== aceE (Pyruvate dehydrogenase E1 component), Mycolicibacterium smegmatis ==

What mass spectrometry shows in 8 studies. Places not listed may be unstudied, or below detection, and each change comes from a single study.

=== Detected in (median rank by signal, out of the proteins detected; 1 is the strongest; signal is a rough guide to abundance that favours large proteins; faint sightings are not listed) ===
* cultured cells	no. 140 of 2800 (7 studies, 13 to 730)

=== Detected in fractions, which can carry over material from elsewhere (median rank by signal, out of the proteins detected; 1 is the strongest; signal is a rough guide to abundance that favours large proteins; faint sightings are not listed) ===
* cultured cells, soluble fraction	no. 7 of 1600 (1 study)
* cultured cells, ribosomes	no. 630 of 3100 (1 study)